Mus musculus Ubiquitin-conjugating enzyme E2 E2 (Ube2e2)

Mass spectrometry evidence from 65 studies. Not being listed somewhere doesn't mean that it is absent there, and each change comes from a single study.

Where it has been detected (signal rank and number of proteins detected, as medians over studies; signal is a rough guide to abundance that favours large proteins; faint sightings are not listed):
• spinal cord stem cell cultures; #2500 of 7700 (1 study)
• dentate gyrus granule cell layer; #1800 of 3700 (1 study)
• C2C12 cells; #2600 of 7200 (1 study)
• hippocampal CA pyramidal cell layer; #1900 of 3800 (1 study)
• somites; #2800 of 7500 (1 study)
• NIH-3T3 cells; #2700 of 6800 (1 study)
• anterior presomitic mesoderm; #2800 of 7500 (1 study)
• tenocytes; #2600 of 6200 (1 study)
• kidney glomerulus; #3100 of 8800 (1 study)
• posterior presomitic mesoderm; #3100 of 7400 (1 study)
• spinal cord macrophages; #3300 of 8400 (1 study)
• brain; #3000 of 6700 (7 studies, 1900 to 6600)
• hippocampus; #3100 of 7000 (6 studies, 2700 to 4700)
• embryonic fibroblasts; #3100 of 6900 (7 studies, 2100 to 4300)
• spleen; #3400 of 8100 (3 studies, 3400 to 4700)
• cerebral cortex; #3200 of 7100 (4 studies, 2500 to 4200)
• pancreatic cancer cells; #3300 of 7100 (1 study)
• RAW264.7 cells; #2800 of 4900 (1 study)
• large intestine; #3500 of 7300 (1 study)
• stomach; #3500 of 7100 (1 study)
• small intestine; #3100 of 5200 (1 study)
• corpus callosum; #2900 of 4500 (1 study)
• bone marrow; #3500 of 6200 (1 study)
• liver; #3600 of 6800 (4 studies, 3400 to 5400)
• IMG microglial cells; #4000 of 8100 (1 study)
• lung tumor; #3000 of 4400 (1 study)
• gonadal adipose tissue; #3700 of 6400 (1 study)
• testis; #3800 of 6800 (2 studies, 3600 to 4000)
• mini-oocytes; #3700 of 6000 (1 study)
• pancreas; #4200 of 7400 (2 studies, 4100 to 4200)
• kidney; #4000 of 6600 (5 studies, 1300 to 4800)
• cytotoxic T cells; #4100 of 6800 (2 studies, 4000 to 4100)
• ovary; #3800 of 5900 (1 study)
• gastruloids; #3800 of 5500 (1 study)
• primary neurons; #4900 of 9200 (1 study)
• intestine; #4600 of 8000 (1 study)
• hippocampal neurons; #4700 of 8000 (1 study)
• kidney tubules; #4400 of 6600 (1 study)
• MIN6 cells; #5000 of 8300 (1 study)
• lung; #4900 of 7400 (2 studies, 4200 to 5500)
• podocytes; #5100 of 7400 (1 study)
• visceral adipose tissue; #5600 of 8700 (1 study)
• striatum; #5500 of 8300 (2 studies, 5400 to 5500)
• subcutaneous adipose tissue; #5700 of 8700 (1 study)

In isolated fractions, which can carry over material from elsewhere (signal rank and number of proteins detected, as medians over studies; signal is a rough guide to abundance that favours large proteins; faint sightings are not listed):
• bone marrow, cytoplasm; #1300 of 8000 (1 study)
• bone marrow, membranes; #2000 of 8900 (1 study)
• C2C12 cells, cytoplasm; #1700 of 6900 (1 study)

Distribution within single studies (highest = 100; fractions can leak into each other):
• brain 100, spleen 59, large intestine 58, small intestine 58, down to subcutaneous white adipose tissue 35
• fractions of neural stem cells: cytosol 100, whole 56, nucleus 34

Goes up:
• mouse embryonic stem cells (E14TG2a) differentiated towards epiblast-like cells | 72 h of epiblast-like cell induction vs untreated | quantified only in 72 h (n=4)
• mouse embryonic stem cell-derived gastruloids | 72 h vs 0 h | 1.8x (n=3)
• mouse embryonic stem cell-derived gastruloids | 96 h vs 0 h | 1.6x (n=3)
• mouse embryonic stem cell-derived gastruloids | 120 h vs 0 h | 1.6x (n=3)

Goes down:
• brain of C57BL/6J mice | 4 weeks vs 1 week of age | 1.8x (n=9)
• mouse embryonic fibroblasts and early iPSC colonies during reprogramming with Yamanaka factors | CYLD-deficient vs wild-type, day 3 of reprogramming | quantified only in WT day 3 (n=3)
• mouse embryonic fibroblasts and early iPSC colonies during reprogramming with Yamanaka factors | CYLD-deficient vs wild-type, day 4 of reprogramming | quantified only in WT day 4 (n=3)
• livers of adult female mice after 24 h fasting | hepatocyte Tsc1 knockout with RagA GTP vs wild type | 1.5x (n=4)

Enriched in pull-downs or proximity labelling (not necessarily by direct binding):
• acyl-biotin exchange pull-downs from immortalized mouse bone marrow-derived macrophages | hydroxylamine-treated vs no-hydroxylamine control, untreated cells | quantified only in untreated HA+ (n=3)
• acyl-biotin exchange pull-downs from immortalized mouse bone marrow-derived macrophages | hydroxylamine-treated vs no-hydroxylamine control, LPS-stimulated cells | quantified only in LPS HA+ (n=3)

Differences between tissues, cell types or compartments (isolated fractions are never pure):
• Mus musculus | liver vs brain | 1.5x lower (n=2)
• mouse neural stem cells | nucleus vs cytosol | 2.9x lower (n=4)

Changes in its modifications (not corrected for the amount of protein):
• S11 phosphorylation (Q91W82): hippocampus of adult male C57BL/6N mice | pilocarpine-induced status epilepticus vs mock treatment, both 24 h after, diazepam given to both | 1.4x lower (n=4)
• S11 phosphorylation (Q91W82): quiescent primary lung fibroblasts from mice, grown to confluence in culture | 450 mOsm/l medium vs 350 mOsm/l control, both at 37 °C | 2.4x lower (n=2)